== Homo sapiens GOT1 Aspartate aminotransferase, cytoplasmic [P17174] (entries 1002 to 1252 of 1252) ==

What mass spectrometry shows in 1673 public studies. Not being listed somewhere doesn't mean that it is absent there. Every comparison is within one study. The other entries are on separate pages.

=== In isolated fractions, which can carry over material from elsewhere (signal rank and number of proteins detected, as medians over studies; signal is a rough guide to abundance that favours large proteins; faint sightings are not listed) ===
- colorectal cancer organoids, culture medium: rank 500 of 3700 (1 study)
- fibroblasts, culture medium: rank 300 of 1300 (1 study)
- HEK293F cells, cytoplasm: rank 640 of 5700 (1 study)
- H1975 cells, culture medium: rank 300 of 1200 (1 study)
- brain microvascular endothelial cells, culture medium: rank 360 of 1700 (1 study)
- fetal cortex cerebroids, cellular CHAPS-soluble fraction: rank 460 of 2700 (1 study)
- THP-1 cells, culture medium: rank 390 of 2000 (1 study)
- PLB-985 cells, extracellular vesicles: rank 340 of 1500 (1 study)
- HS-5 cells, culture medium: rank 390 of 1900 (1 study)
- blood serum, depleted of abundant proteins: rank 300 of 1100 (2 studies, 300 to 310)
- stem cells from human exfoliated deciduous teeth, culture medium: rank 420 of 2100 (1 study)
- iPSC-derived astrocytes, extracellular vesicles: rank 560 of 3600 (1 study)
- PLB-985 cells, extracellular vesicles (Homo sapiens with Aspergillus fumigatus): rank 370 of 1500 (1 study)
- virions (Human betaherpesvirus 5 with Homo sapiens): rank 500 of 2800 (1 study)
- H2228 cells, culture medium: rank 350 of 1300 (1 study)
- HCT116 cells, extracellular vesicles: rank 410 of 1800 (1 study)
- U2OS cells, mitochondria-enriched membranes: rank 600 of 3900 (1 study)
- adipocytes, culture medium: rank 390 of 1600 (1 study)
- HEK293T cells, extracellular vesicles: rank 640 of 4200 (1 study)
- kidney organoids, cellular fraction: rank 640 of 4100 (1 study)
- cerebrospinal fluid, bead-enriched fraction: rank 380 of 1500 (1 study)
- seminal plasma, extracellular vesicles: rank 480 of 2200 (1 study)
- pancreatic stellate cells, culture medium: rank 460 of 2100 (1 study)
- HBEC34-KT cells, culture medium: rank 380 of 1400 (1 study)
- LoVo cells, extracellular vesicles: rank 460 of 2000 (1 study)
- glomerulus, cellular fraction: rank 500 of 2300 (1 study)
- blood plasma, depleted of abundant proteins: rank 380 of 1300 (4 studies, 150 to 480)
- kidney tubulointerstitium, cellular fraction: rank 480 of 2000 (1 study)
- iPSC-derived astrocytes, extracellular vesicles (Homo sapiens with JC polyomavirus): rank 650 of 3600 (1 study)
- retinal pigment epithelium, mitochondria-enriched fraction: rank 700 of 4100 (1 study)
- HT-29 cells, extracellular vesicles: rank 530 of 2300 (1 study)
- foreskin fibroblasts, cytoplasm: rank 860 of 5900 (1 study)
- RPE1 cells, DNA-protein cross-links: rank 520 of 2200 (1 study)
- H1299 cells, nuclear inclusions: rank 650 of 3300 (1 study)
- SUIT-2 cells, culture medium: rank 490 of 1900 (1 study)
- HCT116 cells, membranes: rank 700 of 3800 (1 study)
- kidney organoids, extracellular matrix: rank 720 of 3500 (1 study)
- SiHa cells, cytoplasm: rank 570 of 2200 (1 study)
- HCT116 cells, nucleus: rank 790 of 4100 (2 studies, 560 to 1000)
- Jurkat cells, extracellular vesicles: rank 860 of 4600 (1 study)
- trophectoderm stem cells, extracellular vesicles: rank 620 of 2300 (1 study)
- U2OS cells, mitochondrial membranes: rank 790 of 3600 (1 study)
- MDA-MB-231 cells, membranes: rank 880 of 4300 (1 study)
- MEG-01 cells, secretome: rank 660 of 2300 (1 study)
- C91/PL cells, virions (Homo sapiens with Human T-lymphotropic virus 1): rank 620 of 2100 (1 study)
- NGP cells, plasma membrane: rank 1100 of 5500 (1 study)
- amniotic fluid, extracellular vesicles: rank 840 of 3400 (1 study)
- A549 cells, late endosomes (Homo sapiens with Influenza A virus): rank 1400 of 7200 (1 study)
- pancreatic cancer cell lines, cell surface: rank 960 of 3600 (1 study)
- SK-N-BE(2)-C cells, plasma membrane: rank 1200 of 4900 (1 study)
- LNCaP cells, extracellular vesicles: rank 1100 of 3800 (1 study)
- naive pluripotent stem cells, chromatin: rank 1400 of 5600 (1 study)
- neuroblastoma xenograft, plasma membrane: rank 1200 of 4400 (1 study)
- LAPC-4 cells, extracellular vesicles: rank 1400 of 5600 (1 study)
- IMR-5 cells, plasma membrane: rank 1300 of 4500 (1 study)
- HEK293T cells, microsomes: rank 1500 of 6400 (1 study)
- NBL-S cells, plasma membrane: rank 1400 of 4800 (1 study)
- cerebral cortex, microvessels: rank 1700 of 6100 (1 study)
- engineered vascular tissue, soluble extract: rank 2000 of 8100 (1 study)

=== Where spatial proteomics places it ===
- cytosol: U2OS cells, NCI-H1975 cells, Flp-In 293 cells, HFFF2 cells, HEK293 cells, SGBS adipocytes, SGBS preadipocytes, iNeurons, HaCaT cells, iPSC-CMs, CFBE41o- cells, A549 cells

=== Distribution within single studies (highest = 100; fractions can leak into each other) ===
- T47D cells 100, HCC1419 cells 64, HCC1143 cells 52, MDA-MB-157 cells 49, down to BT-20 cells 35
- HCC1599 cells 100, SUM185PE cells 97, MDA-MB-231 cells 80, MDA-MB-453 cells 79, down to HCC1937 cells 54
- cortical neurons 100, induced pluripotent stem cells 77, neural progenitor cells 47
- hepatocytes 100, hepatic stellate cells 4, liver sinusoidal endothelial cells 3, Kupffer cells 2
- HT-29 cells 100, induced pluripotent stem cells 88, RKO cells 56
- Caki-2 cells 100, ACHN cells 71, Caki-1 cells 50, ECRF24 cells 50, down to A-498 cells 41
- SD-1 cells 100, SKM-1 cells 99, RS4;11 cells 84, PLB-985 cells 75, down to OCI-AML3 cells 1
- SK-MEL-1 cells 100, SH-4 cells 42, A375 cells 42, G-361 cells 32, down to RPMI-7951 cells 21
- COR-L24 cells 100, TT cells 79, SU.86.86 cells 21, KYSE-270 cells 10
- spinal cord 100, subplate 62, cerebellar white matter 59, striatum 54, down to dorsal subventricular zone 18
- NUGC cells 100, MKN cells 48, HFE cells 25
- CAL-33 cells 100, HEK293T cells 51, SK-N-AS cells 37, Jurkat cells 37
- HCT116 cells 100, RPE1 cells 95, U2OS cells 86, HEK293T cells 53
- PLC/PRF/5 cells 100, Hep3B cells 98, Huh7 cells 58, HepG2 cells 58, down to SNU-182 cells 24
- K562 cells 100, LPS141 cells 80, A431 cells 52, NCI-H2030 cells 51, down to SK-MEL-147 cells 36
- Panc 10.05 cells 100, HPAC cells 87, PANC-1 cells 72, SW1990 cells 65, down to AsPC-1 cells 53
- PANC-1 and stellate cell co-culture 100, PANC-1 cells 81, pancreatic stellate cells 21
- CaOV3 cells 100, OVSAHO cells 95, A2780 cells 78, NIH:OVCAR-3 cells 47, down to SK-OV-3 cells 11
- red blood cells 100, reticulocytes 51, bone marrow reticulocytes 29
- fractions of neural stem cells: cytosol 100, whole 91, nucleus 23
- NOMO-1 cells 100, K562 cells 90, MOLM-16 cells 45
- MCF10A cells 100, MDA-MB-231 cells 90, BT-549 cells 50
- fractions of HEK293T cells: whole 100, microsomes 81, REEP5-positive ER membrane vesicles 53
- fractions of MDA-MB-231 cells: large extracellular vesicles 100, blebbisomes 44, motile vesicles 41, small extracellular vesicles 12

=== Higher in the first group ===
- PeS-9 (4 µM, 48 h) vs DMSO vehicle, in human 22Rv1 prostate cancer cells: 1.6-fold (n=3)
- actinomycin D + nutlin-3a vs untreated, in human A549 lung carcinoma cells (lysate): 2.1-fold (n=3)
- EBV infection (28 days) vs uninfected, in primary B cells isolated from human peripheral blood and cultured: 1.4-fold (n=3)
- 24 h after induction vs uninduced, both DMSO vehicle, in chromatin fraction of human BLaER1 cells: 2-fold (n=3)
- SARS-CoV-2 infection (24 h) vs mock, in human Calu-3 cells: 1.6-fold (n=3)
- directed maturation protocol vs serum-free protocol, in human pluripotent stem cell-derived cardiac organoids: 1.7-fold (n=4)
- day 43 vs day 0 of differentiation, in human cerebral organoids derived from stem cells: 1.4-fold (n=4)
- day 70 vs day 0 of differentiation, in human cerebral organoids derived from stem cells: 1.7-fold (n=4)
- day 120 vs day 0 of differentiation, in human cerebral organoids derived from stem cells: 1.7-fold (n=4)
- 0.1% blood spike-in vs no blood, in cerebrospinal fluid from human donors: 1.6-fold (n=4)
- 1% blood spike-in vs no blood, in cerebrospinal fluid from human donors: 3.3-fold (n=4)
- 96 h after BCR stimulation vs before stimulation, in primary chronic lymphocytic leukemia B cells from peripheral blood of patients, cultured ex vivo: 1.7-fold (n=6)
- differentiated cells vs stem cells, in differentiated epithelial cells of human colon organoids grown in vitro vs stem cells of human colon organoids grown in vitro: 1.7-fold (n=3)
- 1% O2 vs 20% O2 for 7 days, in primary human coronary artery endothelial cells cultured for 7 days: 1.6-fold (n=5)
- neurons vs neural progenitor cells, in cortical neurons differentiated from human induced pluripotent stem cells vs neural progenitor cells differentiated from human induced pluripotent stem cells: 2.1-fold (n=6)
- cortical organoids (IDMA medium) vs undifferentiated iPSCs, in 10-week cortical organoids differentiated from human induced pluripotent stem cells vs human induced pluripotent stem cells (UCLiOO017-A-1 line): 3.1-fold (n=3)
- cortical organoids (BrainPhys medium) vs undifferentiated iPSCs, in 10-week cortical organoids differentiated from human induced pluripotent stem cells vs human induced pluripotent stem cells (UCLiOO017-A-1 line): 2.5-fold (n=3)
- covalent PIN1 inhibitor CL41 vs DMSO, in cultured human cells: 1.4-fold (n=2)
- 14 days of differentiation (PBS) vs undifferentiated, in human neural stem cells differentiated in culture for 14 days vs human neural stem cells in culture: 1.9-fold (n=3)
- orthochromatic stage vs polychromatophilic stage, in FACS-sorted erythroid cells from in vitro differentiation of human CD34+ hematopoietic stem and progenitor cells: 1.7-fold (n=4)
- hydrocortisone (2.75 µM, 48 h) vs vehicle, in human H1944 lung adenocarcinoma cells grown after hormone deprivation: 1.9-fold (n=3)
- AAV5 triple transfection (72 h) vs mock transfection, in human FreeStyle 293-F (HEK293) suspension cells: 1.5-fold (n=3)
- TSPAN2 overexpression vs CD63 overexpression, in extracellular vesicles from human HEK-293T cells: 2.5-fold (n=3)
- NDUFB10 knockout vs wild type, in human HEK293T cells: 1.5-fold (n=3)
- MG132 vs DMSO in cysteine-free medium, in human HEK293T cells: 1.6-fold (n=4)
- LYSET knockout vs wild type, in lysosomes purified from human HEK293T cells: 1.5-fold (n=3)
- day 11 vs day 7 of culture, in human hematopoietic stem cells cultured ex vivo: 1.7-fold (n=4)
- 10 µM tebufenpyrad (24 h) vs DMSO solvent control, in culture medium of differentiated human HepaRG cells: 2.2-fold (n=3)
- day 12 of HC3X differentiation vs day 0 undifferentiated, in human induced pluripotent stem cells undergoing hepatogenic differentiation: 1.9-fold (n=4)
- day 20 of HC3X differentiation vs day 0 undifferentiated, in human induced pluripotent stem cells undergoing hepatogenic differentiation: 2.5-fold (n=4)
- HNF4A DNA-binding domain deletion vs wild type, at day 16, in immature hepatocytes (day 16 of differentiation) derived from human embryonic stem cells: 2-fold (n=4)
- PHD2 and GSTP1 double knockout vs control, in human HT29 colorectal cancer cells: 1.7-fold (n=3)
- dengue virus 2 infection vs mock, in empty-vector control cells, in human Huh7.5 hepatoma cells transduced with lentivirus: 1.9-fold (n=5)
- day 7 vs day 0 of differentiation, in human imBMEP-A immortalized bone marrow erythroid progenitor cells: 1.7-fold (n=8)
- serum starvation (0.01% FBS, 1 day) vs complete medium, in proliferative early-passage human IMR90 lung fibroblasts: 1.9-fold (n=3)
- Ngn2-induced neurons (18 days) vs hiPSCs, in human hiPSC-derived Ngn2-induced neurons vs human hiPSCs: 1.7-fold (n=2)
- day 2 vs day 0 of neuronal differentiation, in H9 human embryonic stem cells differentiating into induced neurons by NGN2 induction: 1.6-fold (n=2)
- day 40 neurons vs undifferentiated iPSCs, in human iPSC-derived NGN2-induced glial-free excitatory neurons (igNeurons) differentiated from iPSCs: 3.3-fold (n=3)
- day 7 of neuronal induction vs undifferentiated iPSCs, in human iPSC-derived cells carrying doxycycline-inducible NGN2, cultured feeder-free: 1.8-fold (n=3)
- day 14 of neuronal induction vs undifferentiated iPSCs, in human iPSC-derived cells carrying doxycycline-inducible NGN2, cultured feeder-free: 1.7-fold (n=3)
- lesional vs non-lesional skin of psoriasis patients, in laser-microdissected inner epidermis (excluding stratum corneum) of human skin biopsies: 1.6-fold (n=8)
- lesional psoriasis skin vs healthy control skin, in laser-microdissected inner epidermis (excluding stratum corneum) of human skin biopsies: 1.5-fold (n=8)
- day 60 vs day 5 of maturation, wild type, in human iPSC-derived cardiomyocytes: 8.9-fold (n=3)
- day 60 vs day 5 of maturation, cTnC D65A mutant, in human iPSC-derived cardiomyocytes: 3.4-fold (n=3)
- day 10 of neuronal differentiation vs undifferentiated iPSCs, in human KOLF2.1J iPSCs differentiated into neurons in culture: 1.8-fold (n=5)
- day 14 of neuronal differentiation vs undifferentiated iPSCs, in human KOLF2.1J iPSCs differentiated into neurons in culture: 2.2-fold (n=5)
- day 21 of neuronal differentiation vs undifferentiated iPSCs, in human KOLF2.1J iPSCs differentiated into neurons in culture: 3.1-fold (n=5)
- day 28 of neuronal differentiation vs undifferentiated iPSCs, in human KOLF2.1J iPSCs differentiated into neurons in culture: 4.2-fold (n=5)
- ATP6V1E1 knockdown vs non-targeting control, in lysosomes isolated by Lyso-IP from human K562 CRISPRi cells (total lysosomal extract): 2.2-fold (n=3)
- differentiation day 4 (96 h) vs proliferating myoblasts (day -1), in immortalized human KM155C25 skeletal muscle satellite cells: 1.5-fold (n=3)
- alcohol-related cirrhosis vs healthy liver, in RIPA-soluble protein fraction of human liver tissue: 1.6-fold (n=11)
- day 15 of differentiation vs day 0, wild type, in human LUHMES cells differentiated towards neurons in culture: 1.8-fold (n=3)
- classical Hodgkin lymphoma cells vs small lymphocytic lymphoma cells, in laser-microdissected cells from FFPE lymph node tissue of a patient with composite lymphoma: 2.1-fold (n=4, technical repeats)
- M1 macrophages vs monocytes, in monocyte-derived myeloid cells from healthy human blood donors vs monocytes from healthy human blood donors: 1.8-fold (n=3)
- M2 macrophages vs monocytes, in monocyte-derived myeloid cells from healthy human blood donors vs monocytes from healthy human blood donors: 2.9-fold (n=3)
- TR-57 (150 nM, 48 h) vs DMSO vehicle, in human MDA-MB-231 triple-negative breast cancer cells: 1.6-fold (n=11)
- E14 (1 µM, 18 h) vs DMSO, in human MM.1S multiple myeloma cells: 2.4-fold (n=4)
- IGF1 supplementation vs none, day 7 of differentiation, in primary human myotubes differentiated in culture from skeletal muscle myoblasts in serum-free medium: 1.5-fold (n=4)
- IGF1 supplementation vs none, day 8 of differentiation, in primary human myotubes differentiated in culture from skeletal muscle myoblasts in serum-free medium: 1.6-fold (n=4)
- IGF1 supplementation vs none, day 9 of differentiation, in primary human myotubes differentiated in culture from skeletal muscle myoblasts in serum-free medium: 1.6-fold (n=4)
- IGF1 supplementation vs none, day 10 of differentiation, in primary human myotubes differentiated in culture from skeletal muscle myoblasts in serum-free medium: 1.7-fold (n=4)
- day 10 vs day 1 of differentiation, with IGF1, in primary human myotubes differentiated in culture from skeletal muscle myoblasts in serum-free medium: 2.6-fold (n=4)
- 3D neurosphere culture vs 2D monolayer culture, in iPSC-derived neural stem cells from human donors: 1.4-fold (n=5)
- JWJ-01-306 (5 days) vs DMSO, in human pancreatic ductal adenocarcinoma cells: 1.6-fold (n=3)
- erythrocytes vs circulating reticulocytes, in human erythrocytes isolated from peripheral blood vs human circulating reticulocytes isolated from peripheral blood: 2-fold (n=4)
- palbociclib alone (enlarged) vs palbociclib plus Torin1 for 6 days, in human RPE1 cells arrested in G1 with palbociclib: 1.3-fold (n=3)
- 10 µM TBBPA vs DMSO (8 days), in in vitro differentiated human SGBS adipocytes: 1.7-fold (n=4)
- long-term endurance training vs untrained, in women, in vastus lateralis skeletal muscle of adult women: 1.3-fold (n=8)
- type B3 thymoma vs type A thymoma, in human thymus tissue: 4.6-fold (n=5)
- H-RAS G12V transformation vs hTERT/SV40 immortalized cells, in human TIG-3 diploid fibroblasts and derived cell lines: 1.5-fold (n=4)
- reconditioning with whole blood vs decellularized, in tissue-engineered human veins: 4.3-fold (n=15)
- etoposide-resistant WERI-ETOR vs parental WERI-RB1, in human WERI-RB1 retinoblastoma cells: 1.8-fold (n=5)

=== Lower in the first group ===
- Crohn's disease affected area vs control, in ascending colon biopsies from pediatric patients: 1.5-fold (n=32)
- ulcerative colitis affected area vs control, in ascending colon biopsies from pediatric patients: 1.8-fold (n=30)
- 4 months after COVID-19 vs acute phase, in serum from human adults depleted of abundant proteins: 1.8-fold (n=16)
- 78 weeks of antiviral treatment vs baseline, in serum of patients with chronic hepatitis B: 1.5-fold (n=103)
- adipogenic differentiation (14 days) vs undifferentiated, in human bone marrow-derived mesenchymal stromal cells expanded in culture: 2.6-fold (n=5)
- bone marrow (immature) reticulocytes vs circulating reticulocytes, in human bone marrow reticulocytes vs human circulating reticulocytes isolated from peripheral blood: 1.8-fold (n=4)
- paraquat (100 µM, 24 h) vs untreated, in primary human brain microvascular endothelial cells: 1.6-fold (n=3)
- BT-549 triple-negative breast cancer cells vs non-tumorigenic MCF-10A cells, in human BT-549 breast cancer cells vs human MCF-10A breast epithelial cells: 2-fold (n=9)
- primary colorectal cancer tumour vs normal colon tissue, in formalin-fixed paraffin-embedded tissue from colorectal cancer patients: 2-fold (n=16)
- colorectal cancer tumor vs adjacent normal tissue, in colon tissue from colorectal cancer patients: 1.7-fold (n=45)
- colorectal adenocarcinoma vs matched benign colonic mucosa, in colorectal adenocarcinoma tissue of colorectal cancer patients vs colonic mucosa of colorectal cancer patients: 1.5-fold (n=15)
- Barrett's esophagus vs normal esophagus, in esophageal biopsies from humans: 18-fold (n=5)
- V8 protease (24 h) vs vehicle control, in culture medium of human HaCaT keratinocytes: 1.6-fold (n=5)
- formalin fixation vs fresh-frozen, 120 min heat incubation, in human HEK293 cells: 5.1-fold (n=4)
- MG132 (from 2 h after infection) vs no MG132, in vaccinia virus infection at 12 h, in human HFFF-TERT fibroblasts: 1.3-fold (n=3)
- 25 µM mitragynine (24 h) vs DMSO vehicle, in human HT-29 colorectal adenocarcinoma cells: 5.7-fold (n=5)
- 50 µM mitragynine (24 h) vs DMSO vehicle, in human HT-29 colorectal adenocarcinoma cells: 3.2-fold (n=5)
- day 5 vs day 3 of doxycycline-induced NGN3 differentiation, in human NGN3-inducible iPSC-derived neurons (NGN3m line) differentiated in culture: 1.8-fold (n=3)
- HSV-1 (MOI 1, 5 days) vs mock infection, in human iPSC-derived (KOLF2.1J) neurons differentiated for 21 days: 1.8-fold (n=3)
- day 7 of differentiation vs day 0 iPSCs, in human Ff-I01 iPSCs differentiated into hepatocyte-like cells in 2D culture: 2.7-fold (n=3)
- day 9 of differentiation vs day 0 iPSCs, in human Ff-I01 iPSCs differentiated into hepatocyte-like cells in 2D culture: 2.5-fold (n=3)
- day 11 of differentiation vs day 0 iPSCs, in human Ff-I01 iPSCs differentiated into hepatocyte-like cells in 2D culture: 3.5-fold (n=3)
- day 13 of differentiation vs day 0 iPSCs, in human Ff-I01 iPSCs differentiated into hepatocyte-like cells in 2D culture: 3.4-fold (n=3); this study has 2 more such comparisons
- polyomavirus BK nephropathy vs stable graft function control, in formalin-fixed paraffin-embedded kidney transplant biopsies from patients: 3.1-fold (n=5, technical repeats)
- hepatocellular carcinoma tumor vs adjacent non-tumor tissue, in liver tissue from patients with hepatocellular carcinoma: 2.7-fold (n=124)
- lymphocyte-rich hepatocellular carcinoma vs adjacent normal tissue, in formalin-fixed paraffin-embedded liver tissue from patients with hepatocellular carcinoma: 2-fold (n=13)
- hepatocellular carcinoma tumor vs adjacent non-tumorous liver, in immune cell-depleted cell pellets (tumor, hepatocyte and stromal cells) from liver tissue of patients with hepatocellular carcinoma: 2.6-fold (n=29)
- LNCaP prostate cancer cells vs benign RWPE-1 cells, both in MEM, in human LNCaP prostate cancer cells vs human RWPE-1 benign prostate epithelial cells: 1.5-fold (n=3)
- TGF-β1 (10 days) vs untreated, in human MCF10A cells: 1.4-fold (n=2)
- LPS (100 ng/ml, 4 h) vs unstimulated, in CD14+ monocytes purified from human peripheral blood and cultured 4 h in RPMI with 5% FCS: 2.2-fold (n=5)
- ONECUT2 induction with doxycycline vs uninduced, in human NCI-H510 small cell lung cancer cells with doxycycline-inducible ONECUT2: 1.6-fold (n=4)
- neural progenitor cells vs pluripotent stem cells, in neural progenitor cells differentiated from human induced pluripotent stem cells vs human induced pluripotent stem cells: 1.6-fold (n=6)
- pancreatoblastoma vs normal, in formalin-fixed paraffin-embedded pancreas tissue from people: 1.6-fold (n=9)
- 5 uM brequinar (24 h) vs DMSO, in human PaTu-8902 pancreatic cancer cells: 1.4-fold (n=3)
- 500 nM brequinar (7 days) vs DMSO, in human PaTu-8902 pancreatic cancer cells: 1.4-fold (n=3)
- PC3 prostate cancer cells vs benign RWPE-1 cells, both in MEM, in human PC3 prostate cancer cells vs human RWPE-1 benign prostate epithelial cells: 4.2-fold (n=3)
- blood frozen at -80 °C for 21 days vs fresh, ultracentrifuged vesicles, in erythrocyte membrane vesicles from human donor erythrocytes, purified by ultracentrifugation on a citrate cushion: 5.4-fold (n=3)
- day 3 vs day 0 of neuronal induction, 3D culture, in human ReNcell neural stem cells differentiated into neurons: 1.3-fold (n=2)
- day 8 vs day 0 of neuronal induction, 3D culture, in human ReNcell neural stem cells differentiated into neurons: 1.7-fold (n=2)
- day 18 vs day 0 of neuronal induction, 3D culture, in human ReNcell neural stem cells differentiated into neurons: 2-fold (n=2)
- ST8Sia2 siRNA silencing vs transfection reagent alone, both infected with T. cruzi, in human SH-SY5Y neuroblastoma cells infected with Trypanosoma cruzi: 1.5-fold (n=3)
- H2O2 (60 min) vs untreated, in chromatin fraction of human U2OS cells: 2.4-fold (n=4)
- MS chronic inactive lesion vs control white matter, in laser-microdissected formalin-fixed post-mortem human brain tissue: 2.3-fold (n=3)

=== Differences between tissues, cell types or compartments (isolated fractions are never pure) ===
- embryonal carcinoma cells vs foreskin fibroblasts, in Homo sapiens: 1.8-fold higher (n=3)
- late vs early endosomes, infected without amphotericin B, in Homo sapiens A549 cells: 3.5-fold higher (n=3)
- density fraction 4 (endo-lysosomal-enriched EVs) vs fraction 1 (plasma membrane-enriched EVs), in extracellular vesicles isolated by density gradient from postmortem brain tissue of individuals with Alzheimer's disease: 2.5-fold lower (n=8)
- density fraction 7 (mitochondria-enriched EVs) vs fraction 4 (endo-lysosomal-enriched EVs), in extracellular vesicles isolated by density gradient from postmortem brain tissue of individuals with Alzheimer's disease: 2-fold lower (n=8)
- density fraction 8 vs fraction 1, in extracellular vesicles isolated by density gradient from postmortem brain tissue of individuals with Alzheimer's disease: 3.3-fold lower (n=5)
- CAF secretome vs colorectal cancer cell secretome, in Homo sapiens culture medium: 1.3-fold lower (n=9)
- nucleus vs cytosol, resting cells, in Homo sapiens CD4+ T cells: 6.7-fold lower (n=3)
- membrane/organelle fraction vs cytosol, resting cells, in Homo sapiens CD4+ T cells: 4.3-fold lower (n=3)
- isolated cerebral vessels vs bulk cortical tissue, in cortical brain tissue of healthy adult humans: 22-fold lower (n=4)
- extracellular vesicles vs input CSF, in Homo sapiens cerebrospinal fluid: 2.5-fold lower (n=2, technical repeats)
- nucleus vs cytoplasm in mock-infected cells, in Homo sapiens cultured cells: 16-fold lower (n=4)
- exomeres vs extracellular vesicle pellet, 2D culture, in conditioned medium of human DiFi colorectal cancer cells: quantified only in Exomere 2D (n=3)
- supermeres vs extracellular vesicle pellet, 2D culture, in conditioned medium of human DiFi colorectal cancer cells: quantified only in Supermere 2D (n=3)
- embryonic stem cells vs foreskin fibroblasts, in Homo sapiens: 1.7-fold higher (n=3)
- fibroblasts vs embryonic stem cells, in Homo sapiens: 2.8-fold lower (n=3)
- fibroblastic foci vs IPF alveoli, in laser-capture microdissected formalin-fixed lung tissue from humans: 1.6-fold lower (n=12)
- nuclear fraction vs cytoplasmic fraction, in Homo sapiens HEK293F cells: 12-fold lower (n=4)
- hepatic stellate cells vs hepatocytes, in Homo sapiens: 27-fold lower (n=3)
- HepG2 cells vs PH5CH hepatocytes, in Homo sapiens: 1.7-fold higher (n=3)
- Huh-7 Lunet hepatoma cells vs HEK293 cells, in Homo sapiens: 4-fold higher (n=4)
- hiPS cells vs HEK293 cells, both carrying inducible KRAB-dCas9, in Homo sapiens: 1.7-fold higher (n=3)
- neurites vs somata, wild-type ZNF804A, in Homo sapiens iPSC-derived cortical neurons: 1.8-fold higher (n=5)
- KURAMOCHI vs OVSAHO cells, in Homo sapiens: 2.8-fold lower (n=6)
- KURAMOCHI vs CAOV3 cells, in Homo sapiens: 3-fold lower (n=6)
- liver sinusoidal endothelial cells vs hepatocytes, in Homo sapiens: 27-fold lower (n=3)
- MCF-7 vs HEK293 cells, in Homo sapiens: 1.6-fold lower (n=3)
- MoVes vs small EVs, in extracellular vesicles from human MDA-MB-231 breast cancer cells: 3.4-fold higher (n=3)
- monocytes vs CD8+ T cells, in Homo sapiens: 2.2-fold lower (n=4)
- nucleus vs whole cell input, in human neural stem cells: 3.5-fold lower (n=4)
- nucleus vs cytosol, in human neural stem cells: 4.3-fold lower (n=4)
- hSYN1::dTomato+ neurons vs SOX2::EGFP+ progenitors at day 40, in Homo sapiens: 1.6-fold higher (n=3)
- hSYN1::dTomato+ neurons vs SOX2::EGFP+ progenitors at day 60, in Homo sapiens: 1.3-fold higher (n=3)
- PC3 vs 22RV1 cells, both vehicle controls in full medium, in Homo sapiens: 3.4-fold lower (n=2)
- large EVs vs small EVs, both from non-demented controls, in Homo sapiens prefrontal cortex: 2.1-fold higher (n=3, technical repeats)
- red blood cells vs dermal interstitial fluid, in Homo sapiens: 10-fold higher (n=5)
- RKO cells vs iPSCs, in Homo sapiens: 1.5-fold lower (n=3)
- spinal cord vs cerebral cortex, in formalin-fixed paraffin-embedded mid-gestation human fetal brain tissue (14-16 gestational weeks): 5.2-fold higher (n=6)
- small extracellular vesicles vs cell lysate, in human SW480 colorectal cancer cells: 2.9-fold higher (n=3)
- large extracellular vesicles vs cell lysate, in human SW480 colorectal cancer cells: 3.8-fold higher (n=3)
- small membrane-bound remnants vs cell lysate, in human SW480 colorectal cancer cells: 1.6-fold higher (n=3)
- small extracellular vesicles vs cell lysate, in human SW620 colorectal cancer cells: 1.7-fold higher (n=3)
- large extracellular vesicles vs cell lysate, in human SW620 colorectal cancer cells: 2.6-fold higher (n=3)
- small membrane-bound remnants vs cell lysate, in human SW620 colorectal cancer cells: 1.6-fold higher (n=3)
- fibroblast-like synoviocytes vs mesenchymal stromal cells, in Homo sapiens: 2-fold lower (n=5)
- purified myelin vs white matter homogenate, in Homo sapiens white matter: 16-fold lower (n=2)

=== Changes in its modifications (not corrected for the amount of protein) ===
- K166 acetylation (P17174): HDAC3 knockout with catalytically inactive HDAC3 vs wild type, in human HAP1 cells: 1.6-fold lower (n=3)
- K378 acetylation (P17174): HDAC3 knockout with catalytically inactive HDAC3 vs wild type, in human HAP1 cells: 1.4-fold lower (n=3)
- K55 acetylation (P17174): HDAC3 knockout with catalytically inactive HDAC3 vs wild type, in human HAP1 cells: 1.4-fold lower (n=3)
- K97 acetylation (P17174): HDAC3 knockout with catalytically inactive HDAC3 vs wild type, in human HAP1 cells: 1.3-fold lower (n=3)
- S138 phosphorylation (P17174): advanced heart failure vs non-failing control, in left ventricle myocardium of adult humans: 2.3-fold lower (n=8)
- S138 phosphorylation (P17174): 10% serum (10 min) vs untreated, in human ML-1 cells: 24-fold lower (n=4)